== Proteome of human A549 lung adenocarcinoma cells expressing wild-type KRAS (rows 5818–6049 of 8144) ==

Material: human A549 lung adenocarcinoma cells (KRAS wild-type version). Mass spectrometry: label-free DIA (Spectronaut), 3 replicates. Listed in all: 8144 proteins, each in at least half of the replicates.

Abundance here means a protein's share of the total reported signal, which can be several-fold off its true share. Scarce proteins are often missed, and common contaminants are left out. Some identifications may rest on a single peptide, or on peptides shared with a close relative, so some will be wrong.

rank	symbol	accession	description	amount (ppm)
5818	PALM	O75781	Paralemmin-1	9.4
5819	MLLT1	Q03111	Protein ENL	9.4
5820	TUBGCP5	Q96RT8	Gamma-tubulin complex component 5	9.4
5821	SPG11	Q96JI7	Spatacsin	9.4
5822	TMEM267	Q0VDI3	Transmembrane protein 267	9.4
5823	CRIM1	Q9NZV1	Cysteine-rich motor neuron 1 protein	9.4
5824	PDE4DIP	Q5VU43	Myomegalin	9.4
5825	CYTH1	Q15438	Cytohesin-1	9.4
5826	RBM7	Q9Y580	RNA-binding protein 7	9.4
5827	CARD19	Q96LW7	Caspase recruitment domain-containing protein 19	9.4
5828	TRAF7	Q6Q0C0	E3 ubiquitin-protein ligase TRAF7	9.4
5829	PRPF18	Q99633	Pre-mRNA-splicing factor 18	9.4
5830	KAT7	O95251	Histone acetyltransferase KAT7	9.4
5831	DLG5	Q8TDM6	Disks large homolog 5	9.4
5832	ARSB	P15848	Arylsulfatase B	9.4
5833	NFXL1	Q6ZNB6	NF-X1-type zinc finger protein NFXL1	9.4
5834	TEDC1	Q86SX3	Tubulin epsilon and delta complex protein 1	9.3
5835	CPEB2	Q7Z5Q1	Cytoplasmic polyadenylation element-binding protein 2	9.3
5836	LGALS8	O00214	Galectin-8	9.3
5837	HMGN2	P05204	Non-histone chromosomal protein HMG-17	9.3
5838	LRRC8E	Q6NSJ5	Volume-regulated anion channel subunit LRRC8E	9.3
5839	MMP14	P50281	Matrix metalloproteinase-14	9.3
5840	SMG7	Q92540	Nonsense-mediated mRNA decay factor SMG7	9.3
5841	ROBO1	Q9Y6N7	Roundabout homolog 1	9.3
5842	L1RE1	Q9UN81	LINE-1 retrotransposable element ORF1 protein	9.3
5843	TARBP2	Q15633	RISC-loading complex subunit TARBP2	9.3
5844	EPCAM	P16422	Epithelial cell adhesion molecule	9.3
5845	NRBP2	Q9NSY0	Nuclear receptor-binding protein 2	9.3
5846	PCGF6	Q9BYE7	Polycomb group RING finger protein 6	9.3
5847	ADCK1	Q86TW2	AarF domain-containing protein kinase 1	9.3
5848	POLE4	Q9NR33	DNA polymerase epsilon subunit 4	9.3
5849	KCTD12	Q96CX2	BTB/POZ domain-containing protein KCTD12	9.3
5850	PSEN2	P49810	Presenilin-2	9.3
5851	UBXN8	O00124	UBX domain-containing protein 8	9.3
5852	CRTC1	Q6UUV9	CREB-regulated transcription coactivator 1	9.3
5853	SLC20A1	Q8WUM9	Sodium-dependent phosphate transporter 1	9.3
5854	SLC9A8	Q9Y2E8	Sodium/hydrogen exchanger 8	9.3
5855	CCNL2	Q96S94	Cyclin-L2	9.2
5856	PDZK1	Q5T2W1	Na(+)/H(+) exchange regulatory cofactor NHE-RF3	9.2
5857	SEC14L4	Q9UDX3	SEC14-like protein 4	9.2
5858	PDZK1IP1	Q13113	PDZK1-interacting protein 1	9.2
5859	RUFY2	Q8WXA3	RUN and FYVE domain-containing protein 2	9.2
5860	SFXN2	Q96NB2	Sideroflexin-2	9.2
5861	TEPSIN	Q96N21	AP-4 complex accessory subunit Tepsin	9.2
5862	PPP2R3A	Q06190	Serine/threonine-protein phosphatase 2A regulatory subunit B'' subunit alpha	9.2
5863	ULK1	O75385	Serine/threonine-protein kinase ULK1	9.2
5864	TMEM201	Q5SNT2	Transmembrane protein 201	9.2
5865	FSD1	Q9BTV5	Fibronectin type III and SPRY domain-containing protein 1	9.2
5866	NDUFAF6	Q330K2	NADH dehydrogenase (ubiquinone) complex I, assembly factor 6	9.2
5867	EIF2AK3	Q9NZJ5	Eukaryotic translation initiation factor 2-alpha kinase 3	9.2
5868	FAM241B	Q96D05	Protein FAM241B	9.2
5869	ATG4A	Q8WYN0	Cysteine protease ATG4A	9.2
5870	OXSM	Q9NWU1	3-oxoacyl-[acyl-carrier-protein] synthase, mitochondrial	9.2
5871	MCL1	Q07820	Induced myeloid leukemia cell differentiation protein Mcl-1	9.2
5872	BOLA2	Q9H3K6	BolA-like protein 2	9.2
5873	STX3	Q13277	Syntaxin-3	9.2
5874	B2M	P61769	Beta-2-microglobulin	9.2
5875	PASK	Q96RG2	PAS domain-containing serine/threonine-protein kinase	9.2
5876	NCBP2AS2	Q69YL0	Protein NCBP2AS2	9.2
5877	MYO15B	Q96JP2	Unconventional myosin-XVB	9.2
5878	MED22	Q15528	Mediator of RNA polymerase II transcription subunit 22	9.2
5879	NFIC	P08651	Nuclear factor 1 C-type	9.2
5880	DDHD1	Q8NEL9	Phospholipase DDHD1	9.1
5881	TRIM68	Q6AZZ1	E3 ubiquitin-protein ligase TRIM68	9.1
5882	DTNB	O60941	Dystrobrevin beta	9.1
5883	PET100	P0DJ07	Protein PET100 homolog, mitochondrial	9.1
5884	CDYL	Q9Y232	Chromodomain Y-like protein	9.1
5885	BRMS1L	Q5PSV4	Breast cancer metastasis-suppressor 1-like protein	9.1
5886	PRXL2C	Q7RTV5	Peroxiredoxin-like 2C	9.1
5887	WDR76	Q9H967	WD repeat-containing protein 76	9.1
5888	SMG5	Q9UPR3	Nonsense-mediated mRNA decay factor SMG5	9.1
5889	SH3RF1	Q7Z6J0	E3 ubiquitin-protein ligase SH3RF1	9.1
5890	SP1	P08047	Transcription factor Sp1	9.1
5891	NIPA1	Q7RTP0	Magnesium transporter NIPA1	9
5892	FAM120C	Q9NX05	Constitutive coactivator of PPAR-gamma-like protein 2	9
5893	IQCB1	Q15051	IQ calmodulin-binding motif-containing protein 1	9
5894	GSKIP	Q9P0R6	GSK3B-interacting protein	9
5895	WAPL	Q7Z5K2	Wings apart-like protein homolog	9
5896	TENT4B	Q8NDF8	Terminal nucleotidyltransferase 4B	9
5897	TUBGCP4	Q9UGJ1	Gamma-tubulin complex component 4	9
5898	ACVR1	Q04771	Activin receptor type-1	9
5899	EVA1B	Q9NVM1	Protein eva-1 homolog B	9
5900	TXNL4A	P83876	Thioredoxin-like protein 4A	9
5901	COL1A1	P02452	Collagen alpha-1(I) chain	9
5902	NUDT14	O95848	Uridine diphosphate glucose pyrophosphatase NUDT14	9
5903	FAM83H	Q6ZRV2	Protein FAM83H	9
5904	TOP2B	Q02880	DNA topoisomerase 2-beta	9
5905	DAB2IP	Q5VWQ8	Disabled homolog 2-interacting protein	9
5906	ABHD5	Q8WTS1	1-acylglycerol-3-phosphate O-acyltransferase ABHD5	8.9
5907	GBP2	P32456	Guanylate-binding protein 2	8.9
5908	CYBRD1	Q53TN4	Plasma membrane ascorbate-dependent reductase CYBRD1	8.9
5909	PTAR1	Q7Z6K3	Protein prenyltransferase alpha subunit repeat-containing protein 1	8.9
5910	GPX1	P07203	Glutathione peroxidase 1	8.9
5911	CSNK1G2	P78368	Casein kinase I isoform gamma-2	8.9
5912	STAG1	Q8WVM7	Cohesin subunit SA-1	8.9
5913	TPD52L1	Q16890	Tumor protein D53	8.9
5914	LHFPL2	Q6ZUX7	LHFPL tetraspan subfamily member 2 protein	8.9
5915	PIK3C2B	O00750	Phosphatidylinositol 4-phosphate 3-kinase C2 domain-containing subunit beta	8.9
5916	CKLF	Q9UBR5	Chemokine-like factor	8.9
5917	CHCHD6	Q9BRQ6	MICOS complex subunit MIC25	8.9
5918	KBTBD2	Q8IY47	Kelch repeat and BTB domain-containing protein 2	8.9
5919	DENND3	A2RUS2	DENN domain-containing protein 3	8.9
5920	MFSD9	Q8NBP5	Major facilitator superfamily domain-containing protein 9	8.9
5921	PTPN21	Q16825	Tyrosine-protein phosphatase non-receptor type 21	8.8
5922	CYBA	P13498	Cytochrome b-245 light chain	8.8
5923	TMEM184C	Q9NVA4	Transmembrane protein 184C	8.8
5924	TLN2	Q9Y4G6	Talin-2	8.8
5925	BCAP29	Q9UHQ4	B-cell receptor-associated protein 29	8.8
5926	ZNF705D	P0CH99	Zinc finger protein 705D	8.8
5927	PNN	Q9H307	Pinin	8.8
5928	B4GALT5	O43286	Beta-1,4-galactosyltransferase 5	8.8
5929	STRIP2	Q9ULQ0	Striatin-interacting protein 2	8.8
5930	PLA2G15	Q8NCC3	Lysosomal phospholipase A and acyltransferase	8.8
5931	TM2D3	Q9BRN9	TM2 domain-containing protein 3	8.8
5932	BAK1	Q16611	Bcl-2 homologous antagonist/killer	8.8
5933	MRPS18C	Q9Y3D5	Small ribosomal subunit protein bS18m	8.8
5934	UQCC2	Q9BRT2	Ubiquinol-cytochrome c reductase complex assembly factor 2	8.8
5935	CETN2	P41208	Centrin-2	8.7
5936	IFT52	Q9Y366	Intraflagellar transport protein 52 homolog	8.7
5937	NECTIN3	Q9NQS3	Nectin-3	8.7
5938	ARFRP1	Q13795	ADP-ribosylation factor-related protein 1	8.7
5939	ZC3H8	Q8N5P1	Zinc finger CCCH domain-containing protein 8	8.7
5940	RAP1GAP2	Q684P5	Rap1 GTPase-activating protein 2	8.7
5941	AAMDC	Q9H7C9	Mth938 domain-containing protein	8.7
5942	ANKS1A	Q92625	Ankyrin repeat and SAM domain-containing protein 1A	8.7
5943	TRPC4	Q9UBN4	Short transient receptor potential channel 4	8.7
5944	INAVA	Q3KP66	Innate immunity activator protein	8.7
5945	RFFL	Q8WZ73	E3 ubiquitin-protein ligase rififylin	8.7
5946	SARG	Q9BW04	Specifically androgen-regulated gene protein	8.7
5947	RHOB	P62745	Rho-related GTP-binding protein RhoB	8.7
5948	AP5S1	Q9NUS5	AP-5 complex subunit sigma-1	8.7
5949	SNRNP27	Q8WVK2	U4/U6.U5 small nuclear ribonucleoprotein 27 kDa protein	8.6
5950	ASMTL	O95671	Probable bifunctional dTTP/UTP pyrophosphatase/methyltransferase protein	8.6
5951	C9orf78	Q9NZ63	Splicing factor C9orf78	8.6
5952	NCOA7	Q8NI08	Nuclear receptor coactivator 7	8.6
5953	TBC1D2	Q9BYX2	TBC1 domain family member 2A	8.6
5954	TBC1D14	Q9P2M4	TBC1 domain family member 14	8.6
5955	KIF3C	O14782	Kinesin-like protein KIF3C	8.6
5956	MLF2	Q15773	Myeloid leukemia factor 2	8.6
5957	VPS37B	Q9H9H4	Vacuolar protein sorting-associated protein 37B	8.6
5958	GUF1	Q8N442	Translation factor GUF1, mitochondrial	8.6
5959	VPS54	Q9P1Q0	Vacuolar protein sorting-associated protein 54	8.6
5960	AP5M1	Q9H0R1	AP-5 complex subunit mu-1	8.6
5961	SIN3B	O75182	Paired amphipathic helix protein Sin3b	8.6
5962	PALMD	Q9NP74	Palmdelphin	8.6
5963	RASSF7	Q02833	Ras association domain-containing protein 7	8.6
5964	DUS1L	Q6P1R4	tRNA-dihydrouridine(16/17) synthase [NAD(P)(+)]-like	8.6
5965	FAAP100	Q0VG06	Fanconi anemia core complex-associated protein 100	8.6
5966	BAG1	Q99933	BAG family molecular chaperone regulator 1	8.6
5967	MEST	Q5EB52	Mesoderm-specific transcript homolog protein	8.6
5968	CRYL1	Q9Y2S2	Lambda-crystallin homolog	8.5
5969	OTUD5	Q96G74	OTU domain-containing protein 5	8.5
5970	AMMECR1	Q9Y4X0	Nuclear protein AMMECR1	8.5
5971	PAXBP1	Q9Y5B6	PAX3- and PAX7-binding protein 1	8.5
5972	ALS2	Q96Q42	Alsin	8.5
5973	MAPKAPK3	Q16644	MAP kinase-activated protein kinase 3	8.5
5974	MBLAC2	Q68D91	Acyl-coenzyme A thioesterase MBLAC2	8.5
5975	STARD7	Q9NQZ5	StAR-related lipid transfer protein 7, mitochondrial	8.5
5976	MIGA2	Q7L4E1	Mitoguardin 2	8.5
5977	CNEP1R1	Q8N9A8	Nuclear envelope phosphatase-regulatory subunit 1	8.5
5978	FPGS	Q05932	Folylpolyglutamate synthase, mitochondrial	8.5
5979	TEX2	Q8IWB9	Testis-expressed protein 2	8.5
5980	ZFYVE19	Q96K21	Abscission/NoCut checkpoint regulator	8.5
5981	SLC35G2	Q8TBE7	Solute carrier family 35 member G2	8.5
5982	MTFR2	Q6P444	Mitochondrial fission regulator 2	8.5
5983	HJURP	Q8NCD3	Holliday junction recognition protein	8.5
5984	SUN2	Q9UH99	SUN domain-containing protein 2	8.5
5985	RBM43	Q6ZSC3	RNA-binding protein 43	8.5
5986	AREL1	O15033	Apoptosis-resistant E3 ubiquitin protein ligase 1	8.5
5987	XYLT2	Q9H1B5	Xylosyltransferase 2	8.5
5988	MANBAL	Q9NQG1	Protein MANBAL	8.5
5989	PGS1	Q32NB8	CDP-diacylglycerol--glycerol-3-phosphate 3-phosphatidyltransferase, mitochondrial	8.5
5990	AMBRA1	Q9C0C7	Activating molecule in BECN1-regulated autophagy protein 1	8.5
5991	CPTP	Q5TA50	Ceramide-1-phosphate transfer protein	8.4
5992	PROSER2	Q86WR7	Proline and serine-rich protein 2	8.4
5993	CLK3	P49761	Dual specificity protein kinase CLK3	8.4
5994	GMEB2	Q9UKD1	Glucocorticoid modulatory element-binding protein 2	8.4
5995	DNAJC16	Q9Y2G8	DnaJ homolog subfamily C member 16	8.4
5996	SNX24	Q9Y343	Sorting nexin-24	8.4
5997	ZC2HC1A	Q96GY0	Zinc finger C2HC domain-containing protein 1A	8.4
5998	DGKZ	Q13574	Diacylglycerol kinase zeta	8.4
5999	STK32C	Q86UX6	Serine/threonine-protein kinase 32C	8.4
6000	SAMD8	Q96LT4	Sphingomyelin synthase-related protein 1	8.4
6001	MAZ	P56270	Myc-associated zinc finger protein	8.4
6002	KIF20A	O95235	Kinesin-like protein KIF20A	8.4
6003	AMACR	Q9UHK6	Alpha-methylacyl-CoA racemase	8.4
6004	B3GALT6	Q96L58	Beta-1,3-galactosyltransferase 6	8.4
6005	TBXAS1	P24557	Thromboxane-A synthase	8.4
6006	ARL15	Q9NXU5	ADP-ribosylation factor-like protein 15	8.4
6007	TBCEL	Q5QJ74	Tubulin-specific chaperone cofactor E-like protein	8.4
6008	LYRM4	Q9HD34	LYR motif-containing protein 4	8.4
6009	DBNDD1	Q9H9R9	Dysbindin domain-containing protein 1	8.4
6010	DNAJC14	Q6Y2X3	DnaJ homolog subfamily C member 14	8.4
6011	ZCCHC4	Q9H5U6	rRNA N(6)-adenosine-methyltransferase ZCCHC4	8.4
6012	C1orf122	Q6ZSJ8	Uncharacterized protein C1orf122	8.4
6013	PMM1	Q92871	Phosphomannomutase 1	8.4
6014	SCAP	Q12770	Sterol regulatory element-binding protein cleavage-activating protein	8.3
6015	PINX1	Q96BK5	PIN2/TERF1-interacting telomerase inhibitor 1	8.3
6016	B3GNT2	Q9NY97	N-acetyllactosaminide beta-1,3-N-acetylglucosaminyltransferase 2	8.3
6017	MAN2B2	Q9Y2E5	Epididymis-specific alpha-mannosidase	8.3
6018	CBLL1	Q75N03	E3 ubiquitin-protein ligase Hakai	8.3
6019	COL7A1	Q02388	Collagen alpha-1(VII) chain	8.3
6020	SGCB	Q16585	Beta-sarcoglycan	8.3
6021	DESI2	Q9BSY9	Deubiquitinase DESI2	8.3
6022	SLC41A3	Q96GZ6	Solute carrier family 41 member 3	8.3
6023	KLHL5	Q96PQ7	Kelch-like protein 5	8.3
6024	BLOC1S1	P78537	Biogenesis of lysosome-related organelles complex 1 subunit 1	8.3
6025	CCDC59	Q9P031	Thyroid transcription factor 1-associated protein 26	8.3
6026	TGFBRAP1	Q8WUH2	Transforming growth factor-beta receptor-associated protein 1	8.3
6027	EEF1AKMT2	Q5JPI9	EEF1A lysine methyltransferase 2	8.3
6028	CRIPT	Q9P021	Cysteine-rich PDZ-binding protein	8.3
6029	TARBP1	Q13395	tRNA (guanosine(18)-2'-O)-methyltransferase TARBP1	8.3
6030	KIF20B	Q96Q89	Kinesin-like protein KIF20B	8.3
6031	EXT2	Q93063	Exostosin-2	8.3
6032	SOX9	P48436	Transcription factor SOX-9	8.2
6033	MPP1	Q00013	55 kDa erythrocyte membrane protein	8.2
6034	REL	Q04864	Proto-oncogene c-Rel	8.2
6035	PAXIP1	Q6ZW49	PAX-interacting protein 1	8.2
6036	KCTD10	Q9H3F6	BTB/POZ domain-containing adapter for CUL3-mediated RhoA degradation protein 3	8.2
6037	CEP350	Q5VT06	Centrosome-associated protein 350	8.2
6038	SERF2	P84101	Small EDRK-rich factor 2	8.2
6039	SNX11	Q9Y5W9	Sorting nexin-11	8.2
6040	UQCR11	O14957	Cytochrome b-c1 complex subunit 10	8.2
6041	BRF1	Q92994	Transcription factor IIIB 90 kDa subunit	8.2
6042	TECPR2	O15040	Tectonin beta-propeller repeat-containing protein 2	8.2
6043	ABHD2	P08910	Monoacylglycerol lipase ABHD2	8.2
6044	UBP1	Q9NZI7	Upstream-binding protein 1	8.2
6045	CACUL1	Q86Y37	CDK2-associated and cullin domain-containing protein 1	8.2
6046	GSTM4	Q03013	Glutathione S-transferase Mu 4	8.2
6047	ARL5A	Q9Y689	ADP-ribosylation factor-like protein 5A	8.2
6048	EHMT1	Q9H9B1	Histone-lysine N-methyltransferase EHMT1	8.2
6049	RHBDD3	Q9Y3P4	Rhomboid domain-containing protein 3	8.2